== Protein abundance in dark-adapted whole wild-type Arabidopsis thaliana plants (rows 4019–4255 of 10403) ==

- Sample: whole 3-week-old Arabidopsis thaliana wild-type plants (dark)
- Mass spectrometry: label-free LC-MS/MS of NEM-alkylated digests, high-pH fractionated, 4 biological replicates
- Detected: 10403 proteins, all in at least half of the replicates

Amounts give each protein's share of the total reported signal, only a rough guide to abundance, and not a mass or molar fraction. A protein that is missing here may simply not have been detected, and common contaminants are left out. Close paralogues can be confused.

4019. gene1500, Arginine-aspartate-rich RNA binding protein-like | 22 ppm
4020. SPP2, Probable sucrose-phosphatase 2 | 21 ppm
4021. ZHD5, Zinc-finger homeodomain protein 5 | 21 ppm
4022. HMGA, HMG-Y-related protein A | 21 ppm
4023. ARC6, Protein ACCUMULATION AND REPLICATION OF CHLOROPLASTS 6, chloroplastic | 21 ppm
4024. BAG7, BAG family molecular chaperone regulator 7 | 21 ppm
4025. At5g04440, At5g04440 | 21 ppm
4026. MMN10.21, K-stimulated pyrophosphate-energized sodium pump protein | 21 ppm
4027. TUBA6, Tubulin alpha-6 chain | 21 ppm
4028. MFB13.23, Leucine-rich repeat (LRR) family protein | 21 ppm
4029. At4g04320, Malonyl-CoA decarboxylase family protein | 21 ppm
4030. PAT1, Protein PAT1 homolog | 21 ppm
4031. SOBER1, Carboxylesterase SOBER1 | 21 ppm
4032. RPI1, Probable ribose-5-phosphate isomerase 1 | 21 ppm
4033. GSO1, LRR receptor-like serine/threonine-protein kinase GSO1 | 21 ppm
4034. CAMTA3, Calmodulin-binding transcription activator 3 | 21 ppm
4035. CYP705A13, Cytochrome P450, family 705, subfamily A, polypeptide 13 | 21 ppm
4036. PRP38, Pre-mRNA-splicing factor 38 | 21 ppm
4037. ABCF4, ABC transporter F family member 4 | 21 ppm
4038. FPP4, Filament-like plant protein 4 | 21 ppm
4039. UGT78D1, Flavonol-3-O-rhamnosyltransferase | 21 ppm
4040. At4g14600, Bet1-like protein At4g14600 | 21 ppm
4041. MRH10.6, Gb|AAD20086.1 | 21 ppm
4042. FTSZ2-2, Cell division protein FtsZ homolog 2-2, chloroplastic | 21 ppm
4043. At3g24080, KRR1 family protein | 21 ppm
4044. TOM5, Mitochondrial import receptor subunit TOM5 homolog | 21 ppm
4045. GALAK, Galacturonokinase | 21 ppm
4046. At4g32940, Vacuolar-processing enzyme gamma-isozyme | 21 ppm
4047. At4g18030, Probable methyltransferase PMT14 | 21 ppm
4048. PER37, Peroxidase 37 | 21 ppm
4049. F6F9.20, ATP-dependent protease La (LON) domain protein | 21 ppm
4050. At5g25070, Neurofilament light protein | 21 ppm
4051. At1g15860, Defective in cullin neddylation protein | 21 ppm
4052. ERD7, Protein EARLY-RESPONSIVE TO DEHYDRATION 7, chloroplastic | 21 ppm
4053. KEA1, K(+) efflux antiporter 1, chloroplastic | 21 ppm
4054. At5g19110, Eukaryotic aspartyl protease family protein | 21 ppm
4055. SOT12, Cytosolic sulfotransferase 12 | 21 ppm
4056. SNL3, SIN3-like 3 | 21 ppm
4057. At1g52360, Coatomer subunit beta' | 21 ppm
4058. MRO11.20, At5g23760 | 21 ppm
4059. CLASP, CLIP-associated protein | 21 ppm
4060. At3g56820, RmlC-type cupin | 21 ppm
4061. PHR2, Blue-light photoreceptor PHR2 | 21 ppm
4062. CYP57, Peptidyl-prolyl cis-trans isomerase CYP57 | 21 ppm
4063. PEX11B, Peroxisomal membrane protein 11B | 21 ppm
4064. SCE1, SUMO-conjugating enzyme SCE1 | 21 ppm
4065. MED4, Mediator of RNA polymerase II transcription subunit 4 | 21 ppm
4066. At1g73400, Pentatricopeptide repeat-containing protein At1g73400, mitochondrial | 21 ppm
4067. At4g38040, Exostosin family protein | 21 ppm
4068. THO5B, THO complex subunit 5B | 21 ppm
4069. DOT2, SART-1 family protein DOT2 | 21 ppm
4070. RRP41, Exosome complex component RRP41 homolog | 21 ppm
4071. EGY2, Ethylene-dependent gravitropism-deficient and yellow-green-like 2 | 21 ppm
4072. At2g44970, Alpha/beta-Hydrolases superfamily protein | 21 ppm
4073. ADF2, Actin depolymerizing factor 2 | 21 ppm
4074. PHOT1, Phototropin-1 | 21 ppm
4075. At4g23500, Pectin lyase-like superfamily protein | 21 ppm
4076. MWD9.13, At5g22340 | 21 ppm
4077. XK2, Xylulose kinase 2 | 21 ppm
4078. COG4, Conserved oligomeric Golgi complex subunit 4 | 21 ppm
4079. At3g01810, EEIG1/EHBP1 protein amino-terminal domain protein | 21 ppm
4080. At5g19420, Regulator of chromosome condensation (RCC1) family with FYVE zinc finger domain-containing protein | 21 ppm
4081. AT3G20800, Cell differentiation, Rcd1-like protein | 21 ppm
4082. At2g28720, Histone H2B.3 | 21 ppm
4083. PDI, Thioredoxin superfamily protein | 21 ppm
4084. DCR, BAHD acyltransferase DCR | 21 ppm
4085. TIM14-3, Mitochondrial import inner membrane translocase subunit TIM14-3 | 21 ppm
4086. RH11, DEAD-box ATP-dependent RNA helicase 11 | 21 ppm
4087. GWD1, Alpha-glucan water dikinase 1, chloroplastic | 21 ppm
4088. ACP3, Acyl carrier protein 3, chloroplastic | 21 ppm
4089. At4g28400, Protein phosphatase 2C family protein | 21 ppm
4090. KAS2, 3-oxoacyl-[acyl-carrier-protein] synthase II, chloroplastic | 21 ppm
4091. MJB24.2, AT5g57210/MJB24_2 | 21 ppm
4092. BAM6, Beta-amylase 6 | 21 ppm
4093. At1g30910, F17F8.22 | 21 ppm
4094. TOL4, TOM1-like protein 4 | 21 ppm
4095. SBT5.6, Subtilisin-like protease SBT5.6 | 21 ppm
4096. At1g50970, Membrane trafficking VPS53 family protein | 21 ppm
4097. TOR, Serine/threonine-protein kinase TOR | 21 ppm
4098. At3g27390, Uncharacterized membrane protein At3g27390 | 21 ppm
4099. RER1C, Protein RER1C | 21 ppm
4100. ATJ13, Chaperone protein dnaJ 13 | 21 ppm
4101. At3g58470, Protein-lysine N-methyltransferase At3g58470 | 21 ppm
4102. WRKY1, WRKY transcription factor 1 | 21 ppm
4103. CDKC-2, Cyclin-dependent kinase C-2 | 21 ppm
4104. ABCC4, ABC transporter C family member 4 | 21 ppm
4105. At5g17510, Glutamine-rich protein | 21 ppm
4106. At5g14050, U3 small nucleolar RNA-associated protein 18 homolog | 21 ppm
4107. At2g30710, Expressed protein | 21 ppm
4108. LACS6, Long chain acyl-CoA synthetase 6, peroxisomal | 21 ppm
4109. At3g02710, ARM repeat superfamily protein | 21 ppm
4110. MSH3, DNA mismatch repair protein MSH3 | 21 ppm
4111. At1g10590, At1g10590/F20B24_1 | 21 ppm
4112. CIPK26, CBL-interacting serine/threonine-protein kinase 26 | 21 ppm
4113. MSN9.9, At5g40190 | 21 ppm
4114. ALIS3, ALA-interacting subunit 3 | 21 ppm
4115. BHP, Serine/threonine-protein kinase 12 | 21 ppm
4116. At2g16710, Iron-sulfur cluster biosynthesis family protein | 21 ppm
4117. TFIIB1, Transcription initiation factor IIB-1 | 21 ppm
4118. BCAT4, Methionine aminotransferase BCAT4 | 21 ppm
4119. RMD5, Protein RMD5 homolog | 21 ppm
4120. SMD1B, Small nuclear ribonucleoprotein SmD1b | 21 ppm
4121. IQD14, IQ-domain 14 | 21 ppm
4122. TOPP3, Serine/threonine-protein phosphatase PP1 isozyme 3 | 21 ppm
4123. At1g22970, At1g22970/F19G10_8 | 21 ppm
4124. PDX2, Probable pyridoxal 5'-phosphate synthase subunit PDX2 | 21 ppm
4125. At5g11280, Tail fiber | 21 ppm
4126. BZIP68, bZIP transcription factor 68 | 21 ppm
4127. PEARLI4, Phospholipase-like protein (PEARLI 4) family protein | 21 ppm
4128. At1g21680, DPP6 N-terminal domain-like protein | 21 ppm
4129. AT5G12320, Ankyrin repeat family protein | 21 ppm
4130. PCMP-H66, Pentatricopeptide repeat-containing protein At2g15690, mitochondrial | 21 ppm
4131. RTNLB2, Reticulon-like protein B2 | 21 ppm
4132. At1g08530, Chitinase-like protein | 21 ppm
4133. MOCS3, Adenylyltransferase and sulfurtransferase MOCS3 | 21 ppm
4134. PPDK, Pyruvate, phosphate dikinase 1, chloroplastic | 21 ppm
4135. PIP2-6, Probable aquaporin PIP2-6 | 21 ppm
4136. HMT-2, Homocysteine S-methyltransferase 2 | 21 ppm
4137. BAK1, BRI1-associated receptor kinase | 21 ppm
4138. CMAL, AT5g10910/T30N20_180 | 21 ppm
4139. At5g66470, GTPase ERA-like, chloroplastic | 21 ppm
4140. GAUT4, Probable galacturonosyltransferase 4 | 21 ppm
4141. UGE1, Bifunctional UDP-glucose 4-epimerase and UDP-xylose 4-epimerase 1 | 20 ppm
4142. ATG3, Autophagy-related protein 3 | 20 ppm
4143. At4g32590, 2Fe-2S ferredoxin-like superfamily protein | 20 ppm
4144. PAP12, Probable plastid-lipid-associated protein 12, chloroplastic | 20 ppm
4145. At1g27430, GYF domain-containing protein | 20 ppm
4146. At1g67360, REF/SRPP-like protein At1g67360 | 20 ppm
4147. FPS2, Farnesyl pyrophosphate synthase 2 | 20 ppm
4148. LYM1, LysM domain-containing GPI-anchored protein 1 | 20 ppm
4149. At1g23400, CRS2-associated factor 2, chloroplastic | 20 ppm
4150. F1P2.160, Transcription regulator/ zinc ion binding protein | 20 ppm
4151. SYT1, Synaptotagmin-1 | 20 ppm
4152. GAMMACA1, Gamma carbonic anhydrase 1, mitochondrial | 20 ppm
4153. LYSA2, Diaminopimelate decarboxylase 2, chloroplastic | 20 ppm
4154. GGAT2, Glutamate--glyoxylate aminotransferase 2 | 20 ppm
4155. AT4G28740, LOW PSII ACCUMULATION-like protein | 20 ppm
4156. RBP47B, Polyadenylate-binding protein RBP47B | 20 ppm
4157. TOR1, Microtubule-associated protein TORTIFOLIA1 | 20 ppm
4158. PER63, Peroxidase 63 | 20 ppm
4159. RBM25, Splicing factor PWI domain-containing protein / RNA recognition motif (RRM)-containing protein | 20 ppm
4160. UMK1, Probable UMP-CMP kinase 1 | 20 ppm
4161. EMB2369, Leucine--tRNA ligase, chloroplastic/mitochondrial | 20 ppm
4162. PABN1, Polyadenylate-binding protein 1 | 20 ppm
4163. PDH-E1 BETA, Pyruvate dehydrogenase E1 component subunit beta-2, chloroplastic | 20 ppm
4164. At4g26480, KH domain-containing protein At4g26480 | 20 ppm
4165. LACS9, Long chain acyl-CoA synthetase 9, chloroplastic | 20 ppm
4166. VIR, Protein virilizer homolog | 20 ppm
4167. CESA7, Cellulose synthase A catalytic subunit 7 [UDP-forming] | 20 ppm
4168. MTSF1, Tetratricopeptide repeat (TPR)-like superfamily protein | 20 ppm
4169. PSKR2, Phytosulfokine receptor 2 | 20 ppm
4170. MET2, DNA (cytosine-5)-methyltransferase 2 | 20 ppm
4171. G6PD1, Glucose-6-phosphate 1-dehydrogenase 1, chloroplastic | 20 ppm
4172. MAPDA, N6-mAMP deaminase | 20 ppm
4173. YBEY, Endoribonuclease YBEY, chloroplastic | 20 ppm
4174. HMGB1, High mobility group B protein 1 | 20 ppm
4175. IRK, Probable LRR receptor-like serine/threonine-protein kinase IRK | 20 ppm
4176. At1g29040, 50S ribosomal protein L34 | 20 ppm
4177. SOBIR1, Leucine-rich repeat receptor-like serine/threonine/tyrosine-protein kinase SOBIR1 | 20 ppm
4178. At5g24840, tRNA (guanine-N(7)-)-methyltransferase | 20 ppm
4179. ELF5A-1, Eukaryotic translation initiation factor 5A-1 | 20 ppm
4180. At4g27380, AT4g27380/M4I22_190 | 20 ppm
4181. At1g64385, At1g64385 | 20 ppm
4182. DME, Transcriptional activator DEMETER | 20 ppm
4183. REIL2, Cytoplasmic 60S subunit biogenesis factor REI1 homolog 2 | 20 ppm
4184. GWD3, Phosphoglucan, water dikinase, chloroplastic | 20 ppm
4185. At1g04945, HIT-type Zinc finger family protein | 20 ppm
4186. CCT6A, T-complex protein 1 subunit zeta 1 | 20 ppm
4187. At1g56000, AT1G56000 protein | 20 ppm
4188. AP4M, AP-4 complex subunit mu | 20 ppm
4189. DELTA-ADR, AP-3 complex subunit delta | 20 ppm
4190. PIRL6, Plant intracellular Ras-group-related LRR protein 6 | 20 ppm
4191. At4g11060, Single-stranded DNA-binding protein, mitochondrial | 20 ppm
4192. UXS5, UDP-glucuronic acid decarboxylase 5 | 20 ppm
4193. At5g18200, ADP-glucose phosphorylase | 20 ppm
4194. UBA1, Ubiquitin-activating enzyme E1 1 | 20 ppm
4195. QSOX2, Sulfhydryl oxidase | 20 ppm
4196. At3g21215, AT3G21215 protein | 20 ppm
4197. At5g01780, 2-oxoglutarate-dependent dioxygenase family protein | 20 ppm
4198. At1g20430, Uncharacterized protein | 20 ppm
4199. MNS2, Mannosyl-oligosaccharide 1,2-alpha-mannosidase MNS2 | 20 ppm
4200. ATNCER2, Neutral ceramidase | 20 ppm
4201. CSD1, Superoxide dismutase [Cu-Zn] 1 | 20 ppm
4202. HB22, Homeobox protein 22 | 20 ppm
4203. OTP51, Pentatricopeptide repeat-containing protein At2g15820, chloroplastic | 20 ppm
4204. SWAP1, SUPPRESSOR-OF-WHITE-APRICOT/SURP RNA-binding domain containing protein 1 | 20 ppm
4205. ECI3, Enoyl-CoA delta isomerase 3 | 20 ppm
4206. PBL16, Probable serine/threonine-protein kinase PBL16 | 20 ppm
4207. EMB1968, ATPase family associated with various cellular activities (AAA) | 20 ppm
4208. ADK, Adenylate kinase 1, chloroplastic | 20 ppm
4209. XTH6, Probable xyloglucan endotransglucosylase/hydrolase protein 6 | 20 ppm
4210. OEP21A, Outer envelope pore protein 21A, chloroplastic | 20 ppm
4211. MUG13.4, Single-stranded nucleic acid binding R3H protein | 20 ppm
4212. SRM1, Transcription factor SRM1 | 20 ppm
4213. URE, Urease | 20 ppm
4214. COAD, Phosphopantetheine adenylyltransferase | 20 ppm
4215. GC6, Golgin candidate 6 | 20 ppm
4216. At5g06130, Chaperone protein dnaJ-like protein | 20 ppm
4217. MXC9.20, At5g12240 | 20 ppm
4218. EXO70B1, Exocyst complex component EXO70B1 | 20 ppm
4219. At5g65910, BSD domain-containing protein | 20 ppm
4220. RABD2B, Ras-related protein RABD2b | 20 ppm
4221. CYP21-1, Peptidyl-prolyl cis-trans isomerase CYP21-1 | 20 ppm
4222. PER23, Peroxidase 23 | 20 ppm
4223. rpl36, Large ribosomal subunit protein bL36c | 20 ppm
4224. HISN3, 1-(5-phosphoribosyl)-5-[(5-phosphoribosylamino)methylideneamino] imidazole-4-carboxamide isomerase HISN3, chloroplastic | 20 ppm
4225. At1g64880, At1g64880 | 20 ppm
4226. AAO1, Indole-3-acetaldehyde oxidase | 20 ppm
4227. LSM5, Sm-like protein LSM5 | 20 ppm
4228. SEC5A, Exocyst complex component SEC5A | 20 ppm
4229. IDH2, Isocitrate dehydrogenase [NAD] regulatory subunit 2, mitochondrial | 20 ppm
4230. ARA1, L-arabinokinase | 20 ppm
4231. At1g77122, At1g77122 | 20 ppm
4232. At5g64030, Probable methyltransferase PMT26 | 20 ppm
4233. F24G24.80, AT4g10280/F24G24_80 | 20 ppm
4234. PAE12, Pectin acetylesterase 12 | 20 ppm
4235. AT5G13260, Myosin | 20 ppm
4236. ABCB5, ABC transporter B family member 5 | 20 ppm
4237. At1g49870, Myosin-2 heavy chain-like protein | 20 ppm
4238. DPBF3, ABSCISIC ACID-INSENSITIVE 5-like protein 2 | 20 ppm
4239. SK2, shikimate kinase | 20 ppm
4240. TET7, Tetraspanin-7 | 20 ppm
4241. AT5G07900, Mitochondrial transcription termination factor family protein | 20 ppm
4242. PEX11C, Peroxisomal membrane protein 11C | 20 ppm
4243. At3g22850, Aluminum induced protein with YGL and LRDR motifs | 20 ppm
4244. At5g45510, Probable disease resistance protein At5g45510 | 20 ppm
4245. NOXY38, Clustered mitochondria protein homolog | 20 ppm
4246. PFP-ALPHA2, Pyrophosphate--fructose 6-phosphate 1-phosphotransferase subunit alpha 2 | 20 ppm
4247. At4g10730, Protein kinase superfamily protein | 20 ppm
4248. BASS2, Sodium/pyruvate cotransporter BASS2, chloroplastic | 20 ppm
4249. At3g01660, At3g01660 | 20 ppm
4250. LPP3, Lipid phosphate phosphatase 3 | 20 ppm
4251. TWN2, Valine--tRNA ligase, mitochondrial 1 | 20 ppm
4252. At1g12460, Probable LRR receptor-like serine/threonine-protein kinase At1g12460 | 20 ppm
4253. At5g27330, Prefoldin chaperone subunit family protein | 19 ppm
4254. SCL33, Serine/arginine-rich SC35-like splicing factor SCL33 | 19 ppm
4255. CYSD2, Bifunctional L-3-cyanoalanine synthase/cysteine synthase D2 | 19 ppm